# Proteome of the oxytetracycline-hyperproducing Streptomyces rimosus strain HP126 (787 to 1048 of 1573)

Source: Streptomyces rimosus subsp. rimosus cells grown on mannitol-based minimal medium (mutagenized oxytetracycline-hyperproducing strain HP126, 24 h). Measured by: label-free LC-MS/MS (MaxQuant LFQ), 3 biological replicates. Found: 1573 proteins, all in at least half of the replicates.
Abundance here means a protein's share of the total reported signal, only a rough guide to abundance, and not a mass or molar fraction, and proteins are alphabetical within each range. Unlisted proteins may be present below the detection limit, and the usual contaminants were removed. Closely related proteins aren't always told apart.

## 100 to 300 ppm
* RNA polymerase-binding protein RbpA (SRIMR7_01130)
* Acyl-CoA dehydrogenase (SRIMR7_01195)
* Pyridoxamine 5-phosphate oxidase (SRIMR7_04635)
* EF hand (SRIMR7_05225)
* (2E,6E)-farnesyl diphosphate synthase (SRIMR7_05800)
* SalK (SRIMR7_05920)
* Mandelate racemase (SRIMR7_07005)
* Exodeoxyribonuclease III (SRIMR7_07560)
* metal-dependent hydrolase (SRIMR7_07565)
* Cocaine esterase (SRIMR7_08370)
* Phosphoheptose isomerase 1 (SRIMR7_08445)
* AIM24 family protein (SRIMR7_08645)
* Tripeptidyl aminopeptidase precursor (SRIMR7_08695)
* Ribonuclease D (SRIMR7_08750)
* 1-deoxy-D-xylulose-5-phosphate synthase (SRIMR7_08785)
* Deoxyuridine 5-triphosphate nucleotidohydrolase (SRIMR7_09890)
* 3-mercaptopyruvate sulfurtransferase (SRIMR7_09960)
* DNA gyrase subunit B (SRIMR7_10075)
* SRIMR7_10230
* Diaminopimelate epimerase (SRIMR7_10245)
* Cold shock protein ScoF (SRIMR7_10295)
* Glutamine transport ATP-binding protein GlnQ (SRIMR7_10310)
* Ribonuclease 3 (SRIMR7_11260)
* putative HTH-type transcriptional regulator RhmR (SRIMR7_11370)
* 1-pyrroline-5-carboxylate dehydrogenase (SRIMR7_11600)
* Aspartyl/glutamyl-tRNA(Asn/Gln) amidotransferase subunit C (SRIMR7_11750)
* putative enoyl-CoA hydratase echA8 (SRIMR7_12015)
* Methylmalonyl-CoA mutase (SRIMR7_12355)
* Histidinol-phosphatase (SRIMR7_13445)
* Succinyl-diaminopimelate desuccinylase (SRIMR7_13595)
* Ferritin-like domain-containing protein (SRIMR7_13695)
* Succinyl-diaminopimelate desuccinylase (SRIMR7_13835)
* L-glyceraldehyde 3-phosphate reductase (SRIMR7_14305)
* Peptide methionine sulfoxide reductase MsrA (SRIMR7_14600)
* HTH-type transcriptional repressor GlcR (SRIMR7_14760)
* DUF3027 domain-containing protein (SRIMR7_16030)
* Uncharacterized protein (SRIMR7_16335)
* 2-C-methyl-D-erythritol 4-phosphate cytidylyltransferase (SRIMR7_16370)
* UvrABC system protein A (SRIMR7_16715)
* Transcriptional regulatory protein CseB (SRIMR7_17070)
* Putative aldehyde dehydrogenase YfmT (SRIMR7_17415)
* Ultraviolet N-glycosylase/AP lyase (SRIMR7_17795)
* SPFH domain / Band 7 family protein (SRIMR7_17905)
* Putative phenylalanine aminotransferase (SRIMR7_19355)
* Cystathionine gamma-synthase (SRIMR7_19425)
* Penicillin-binding protein A (SRIMR7_19845)
* FHA domain-containing protein FhaB (SRIMR7_19860)
* FHA domain-containing protein FhaA (SRIMR7_19865)
* 1-pyrroline-5-carboxylate dehydrogenase (SRIMR7_19975)
* molybdopterin-guanine dinucleotide biosynthesis protein MobA (SRIMR7_20010)
* Phthiocerol synthesis polyketide synthase type I PpsC (SRIMR7_20025)
* 2-oxoglutaramate amidase (SRIMR7_20170)
* L-glutamyl-[BtrI acyl-carrier protein] decarboxylase (SRIMR7_20485)
* Chaperone protein DnaJ (SRIMR7_20715)
* Major myo-inositol transporter IolT (SRIMR7_21295)
* Delta-aminolevulinic acid dehydratase (SRIMR7_21485)
* DUF3558 domain-containing protein (SRIMR7_21605)
* 3-octaprenyl-4-hydroxybenzoate carboxy-lyase (SRIMR7_21760)
* Aminodeoxyfutalosine synthase (SRIMR7_21795)
* Ubiquinone/menaquinone biosynthesis C-methyltransferase UbiE (SRIMR7_21885)
* Putative oxidoreductase (SRIMR7_21895)
* NADH-quinone oxidoreductase subunit L (SRIMR7_21975)
* 30S ribosomal protein S14 type Z (SRIMR7_22385)
* Methionine aminopeptidase 1 (SRIMR7_22430)
* tRNA N6-adenosine threonylcarbamoyltransferase (SRIMR7_22560)
* Helix-turn-helix domain protein (SRIMR7_23130)
* PTS system fructose-specific EIIABC component (SRIMR7_23895)
* Acyl-homoserine lactone acylase QuiP precursor (SRIMR7_24025)
* Short repeats of unknown function (SRIMR7_24215)
* Tricorn protease homolog (SRIMR7_24265)
* Lipoprotein (SRIMR7_24840)
* acyl-CoA synthetase (SRIMR7_25025)
* 2-phospho-L-lactate transferase (SRIMR7_25050)
* bifunctional phosphoglucose/phosphomannose isomerase (SRIMR7_25100)
* Uncharacterized protein (SRIMR7_25230)
* putative poly(glycerol-phosphate) alpha-glucosyltransferase (SRIMR7_25290)
* DUF3039 domain-containing protein (SRIMR7_25500)
* DUF2017 domain-containing protein (SRIMR7_25680)
* 3-dehydroshikimate dehydratase (SRIMR7_26405)
* Methylmalonate-semialdehyde dehydrogenase [acylating] (SRIMR7_26525)
* Chaperone protein DnaJ (SRIMR7_27405)
* putative polyketide biosynthesis zinc-dependent hydrolase BaeB (SRIMR7_27455)
* Hemerythrin HHE cation binding domain protein (SRIMR7_27820)
* Ribokinase (SRIMR7_28120)
* Putative GTP cyclohydrolase 1 type 2 (SRIMR7_28880)
* Epimerase family protein (SRIMR7_30045)
* Nicotinate-nucleotide--dimethylbenzimidazole phosphoribosyltransferase (SRIMR7_30145)
* Pyridoxal phosphate homeostasis protein (SRIMR7_30645)
* DUF2252 domain-containing protein (SRIMR7_30725)
* Imidazole glycerol phosphate synthase subunit HisH (SRIMR7_30795)
* Tryptophan synthase alpha chain (SRIMR7_30905)
* glmZ(sRNA)-inactivating NTPase (SRIMR7_31400)
* General stress protein 16U (SRIMR7_31670)
* 3-oxoacyl-[acyl-carrier-protein] reductase FabG1 (SRIMR7_32025)
* Sporulation initiation inhibitor protein Soj (SRIMR7_32340)
* exonuclease V subunit alpha (SRIMR7_33185)
* Sec-independent protein translocase protein TatAd (SRIMR7_33475)
* ski2-like helicase (SRIMR7_33485)
* Arginine repressor (SRIMR7_33865)
* preprotein translocase subunit SecF (SRIMR7_34240)
* Putative short-chain type dehydrogenase/reductase (SRIMR7_34710)
* General stress protein 16U (SRIMR7_34995)
* Chloramphenicol phosphotransferase-like protein (SRIMR7_35090)
* Phosphinothricin N-acetyltransferase (SRIMR7_36970)
* Redox sensor histidine kinase response regulator DevS (SRIMR7_37040)
* DinB superfamily protein (SRIMR7_37165)
* alanine dehydrogenase (SRIMR7_40020)
* Dibenzothiophene desulfurization enzyme C (SRIMR7_41345)
* Transglutaminase-activating metalloprotease precursor (SRIMR7_41390)

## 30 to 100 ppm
* Mycocyclosin synthase (SRIMR7_00425)
* Leucine-responsive regulatory protein (SRIMR7_01170)
* Phenolphthiocerol synthesis polyketide synthase type I Pks15/1 (SRIMR7_01695)
* Pentachlorophenol 4-monooxygenase (SRIMR7_02445)
* Trypsin precursor (SRIMR7_03705)
* 4-hydroxy-4-methyl-2-oxoglutarate aldolase (SRIMR7_04130)
* MIO-dependent tyrosine 2,3-aminomutase (SRIMR7_04865)
* Histidine-specific methyltransferase EgtD (SRIMR7_05045)
* 1-deoxy-D-xylulose-5-phosphate synthase (SRIMR7_05775)
* Fatty acid oxidation complex subunit alpha (SRIMR7_06020)
* Betaine aldehyde dehydrogenase (SRIMR7_06455)
* Putative pterin-4-alpha-carbinolamine dehydratase (SRIMR7_06870)
* Bifunctional protein PaaZ (SRIMR7_07240)
* NAD-dependent protein deacetylase (SRIMR7_07360)
* Octanoyltransferase LipM (SRIMR7_07365)
* D-hydantoinase (SRIMR7_07385)
* Gamma-glutamylputrescine oxidoreductase (SRIMR7_07430)
* Sulfite reductase [ferredoxin] (SRIMR7_08300)
* putative bifunctional SAT/APS kinase (SRIMR7_08315)
* Bifunctional enzyme CysN/CysC (SRIMR7_08325)
* Pyrimidine monooxygenase RutA (SRIMR7_09150)
* Antibiotic biosynthesis monooxygenase (SRIMR7_09390)
* putative siderophore-binding lipoprotein YfiY precursor (SRIMR7_09485)
* General stress protein 16U (SRIMR7_10180)
* Nucleic acid/nucleotide deaminase of polymorphic system toxin (SRIMR7_10590)
* Riboflavin biosynthesis protein RibF (SRIMR7_10695)
* tRNA pseudouridine synthase B (SRIMR7_10700)
* 1-deoxy-D-xylulose 5-phosphate reductoisomerase (SRIMR7_10770)
* Acyl-CoA dehydrogenase (SRIMR7_10780)
* Taurine--pyruvate aminotransferase (SRIMR7_10960)
* D-alanine--D-alanine ligase (SRIMR7_11325)
* NAD(P)-specific glutamate dehydrogenase (SRIMR7_11780)
* Fluoroacetate dehalogenase (SRIMR7_11820)
* Serine hydroxymethyltransferase (SRIMR7_12605)
* Peptide chain release factor 1 (SRIMR7_12625)
* putative 3-hydroxybutyryl-CoA dehydrogenase (SRIMR7_12735)
* Glutamine transport ATP-binding protein GlnQ (SRIMR7_13050)
* Anti-sigma factor RsrA (SRIMR7_13390)
* 1,2-epoxyphenylacetyl-CoA isomerase (SRIMR7_13810)
* 4-hydroxy-3-methylbut-2-enyl diphosphate reductase (SRIMR7_14140)
* Catalase (SRIMR7_14210)
* Transglycosylase SLT domain protein (SRIMR7_14290)
* Daunorubicin/doxorubicin resistance ATP-binding protein DrrA (SRIMR7_14565)
* Putative esterase (SRIMR7_14750)
* Succinate dehydrogenase/Fumarate reductase transmembrane subunit (SRIMR7_15080)
* Fibronectin-binding protein (FBP) (SRIMR7_15120)
* Metal-dependent HD superfamily phosphohydrolase (SRIMR7_16130)
* putative cold shock protein A (SRIMR7_16190)
* Cysteine--tRNA ligase (SRIMR7_16355)
* CHAD domain protein (SRIMR7_16460)
* Polyphosphate kinase (SRIMR7_16465)
* Phosphate transport system permease protein PstC (SRIMR7_16795)
* Multifunctional cyclase-dehydratase-3-O-methyl transferase TcmN (SRIMR7_17185)
* Choline-binding protein precursor (SRIMR7_17245)
* Thymidylate kinase (SRIMR7_17635)
* phosphodiesterase YaeI (SRIMR7_17860)
* DUF5063 domain-containing protein (SRIMR7_18115)
* Type II toxin-antitoxin system VapB family antitoxin (SRIMR7_18385)
* DUF1876 domain-containing protein (SRIMR7_18585)
* YncI copper-binding domain-containing protein (SRIMR7_19120)
* Prephenate dehydratase (SRIMR7_19145)
* Diaminopimelate decarboxylase (SRIMR7_19195)
* diadenosine tetraphosphatase (SRIMR7_19365)
* Nudix hydrolase domain-containing protein (SRIMR7_19435)
* Voltage-gated potassium channel Kch (SRIMR7_20020)
* Serine/threonine-protein kinase PknB (SRIMR7_20045)
* Maleylpyruvate isomerase family mycothiol-dependent enzyme (SRIMR7_20165)
* Acyl-CoA dehydrogenase (SRIMR7_20240)
* von Willebrand factor type A domain protein (SRIMR7_20300)
* Zinc-type alcohol dehydrogenase-like protein (SRIMR7_20335)
* Deoxycytidine triphosphate deaminase (SRIMR7_20665)
* putative type I restriction enzymeP M protein (SRIMR7_20875)
* type I site-specific deoxyribonuclease (SRIMR7_20905)
* Helix-turn-helix domain protein (SRIMR7_21120)
* bifunctional RNase H/acid phosphatase (SRIMR7_21690)
* Activator of Hsp90 ATPase homologue 1/2-like C-terminal domain-containing protein (SRIMR7_21735)
* HTH-type transcriptional regulator LrpC (SRIMR7_21790)
* putative endopeptidase precursor (SRIMR7_21915)
* Transcriptional regulatory protein DegU (SRIMR7_22060)
* UDP-N-acetylenolpyruvoylglucosamine reductase (SRIMR7_22200)
* Glutamine--fructose-6-phosphate aminotransferase [isomerizing] (SRIMR7_22510)
* DNA-binding transcriptional repressor FabR (SRIMR7_22895)
* Transposase IS701-like DDE domain-containing protein (SRIMR7_23795)
* Beta-lactamase hydrolase-like protein (SRIMR7_23970)
* Molybdopterin adenylyltransferase (SRIMR7_24050)
* Lipoprotein (SRIMR7_24565)
* Guanosine-5-triphosphate,3-diphosphate pyrophosphatase (SRIMR7_24620)
* NADH dehydrogenase-like protein (SRIMR7_24625)
* Cyclopropane-fatty-acyl-phospholipid synthase (SRIMR7_24630)
* 3-ketoacyl-CoA thiolase (SRIMR7_24710)
* Anti-sigma-B factor antagonist (SRIMR7_24865)
* D-glycero-alpha-D-manno-heptose 1-phosphate guanylyltransferase (SRIMR7_25035)
* Dihydrolipoyl dehydrogenase (SRIMR7_25625)
* Uncharacterized protein (SRIMR7_26020)
* Arylmalonate decarboxylase (SRIMR7_26085)
* NmrA-like family protein (SRIMR7_26220)
* putative NAD-dependent malic enzyme 2 (SRIMR7_26350)
* TQXA domain-containing protein (SRIMR7_26685)
* DUF2344 domain-containing protein (SRIMR7_27160)
* Signal transduction histidine-protein kinase BarA (SRIMR7_27370)
* Cytidine deaminase (SRIMR7_27515)
* Organic hydroperoxide resistance protein OhrB (SRIMR7_28095)
* Lanthionine synthetase C-like protein (SRIMR7_28700)
* Methionine aminopeptidase 2 (SRIMR7_29600)
* SPOR domain-containing protein (SRIMR7_29605)
* Thiamine-phosphate synthase (SRIMR7_30500)
* putative S-adenosyl-L-methionine-dependent methyltransferase (SRIMR7_30545)
* UDP-N-acetylmuramoylalanine--D-glutamate ligase (SRIMR7_30615)
* Dienelactone hydrolase family protein (SRIMR7_30695)
* NYN domain protein (SRIMR7_30740)
* Stress response protein SCP2 (SRIMR7_31295)
* Uncharacterized protein (SRIMR7_31455)
* NifU-like protein (SRIMR7_31545)
* MIP18 family-like domain-containing protein (SRIMR7_31550)
* LPXTG cell wall anchor domain-containing protein (SRIMR7_31705)
* Nucleopolyhedrovirus P10 family protein (SRIMR7_31895)
* Asp23/Gls24 family envelope stress response protein (SRIMR7_31910)
* Glucose 1-dehydrogenase 2 (SRIMR7_31925)
* Sporulation-control protein spo0M (SRIMR7_32155)
* Cytidylate kinase (SRIMR7_32395)
* ABC-2 family transporter protein (SRIMR7_32620)
* Ubiquinone biosynthesis O-methyltransferase (SRIMR7_33110)
* Chaplin domain-containing protein (SRIMR7_33170)
* Uncharacterized protein (SRIMR7_33825)
* Endonuclease YhcR precursor (SRIMR7_33940)
* Glycerophosphoryl diester phosphodiesterase precursor (SRIMR7_33950)
* AP-4-A phosphorylase (SRIMR7_34150)
* Adenine phosphoribosyltransferase (SRIMR7_34245)
* Shikimate kinase (SRIMR7_34335)
* hypothetical protein (SRIMR7_34365)
* Bifunctional protein PyrR (SRIMR7_34375)
* Guanylate kinase (SRIMR7_34420)
* Deoxyribonucleoside regulator (SRIMR7_34485)
* putative acetyltransferase (SRIMR7_34695)
* Antitoxin (SRIMR7_35075)
* PRC-barrel domain protein (SRIMR7_35885)
* Glycine dehydrogenase (decarboxylating) (SRIMR7_35890)
* Uracil-DNA glycosylase (SRIMR7_36120)
* putative acetyltransferase (SRIMR7_36175)
* Soluble epoxide hydrolase (SRIMR7_36265)
* YCII-related domain protein (SRIMR7_36490)
* Peroxyureidoacrylate/ureidoacrylate amidohydrolase RutB (SRIMR7_36825)
* Arginine decarboxylase (SRIMR7_36830)
* Transcriptional regulatory protein DevR (DosR) (SRIMR7_37030)
* Bacterial Ig-like domain-containing protein (SRIMR7_37195)
* Pyrimidine-specific ribonucleoside hydrolase RihB (SRIMR7_37850)
* Oxygen-dependent choline dehydrogenase (SRIMR7_39955)
* tRNA pseudouridine synthase D (SRIMR7_39960)
* Dimodular nonribosomal peptide synthase (SRIMR7_40000)
* MbtH-like protein (SRIMR7_40005)
* Transposase (SRIMR7_41310)
* Alkanesulfonate monooxygenase (SRIMR7_41335)
* Methanesulfonate monooxygenase (SRIMR7_41350)